Title: His-Leu

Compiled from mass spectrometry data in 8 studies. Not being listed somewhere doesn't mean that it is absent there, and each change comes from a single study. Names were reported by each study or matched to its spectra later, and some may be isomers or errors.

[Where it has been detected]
• cultured cells (Eggerthella lenta): 1 study
• cultured cells (Fusobacterium nucleatum): 1 study
• jejunum lumen (Homo sapiens): 1 study
• feces (Homo sapiens): 1 study
• A549 cells (Homo sapiens): 1 study
• A549 cells (Homo sapiens with Rickettsia parkeri): 1 study
• lung airways (Mus musculus): 1 study
• cecal contents (Mus musculus): 1 study
• cecal contents (Mus musculus with Eggerthella lenta): 1 study
• large intestine contents (Mus musculus): 1 study
• large intestine contents (Mus musculus with Eggerthella lenta): 1 study
• small intestine contents (Mus musculus): 1 study
• small intestine contents (Mus musculus with Eggerthella lenta): 1 study
• small intestine lumen (microbial community with Homo sapiens): 1 study
• stool (microbial community with Homo sapiens): 1 study

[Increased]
• age 2 months vs birth [feces of infants and young children]: 1.9× (n=40)
• age 6 months vs birth [feces of infants and young children]: 2× (n=40)

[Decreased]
• compound 25 vs DMSO [magnet-purified trophozoite-stage Plasmodium falciparum 3D7-infected human red blood cells]: 2.1× (n=4)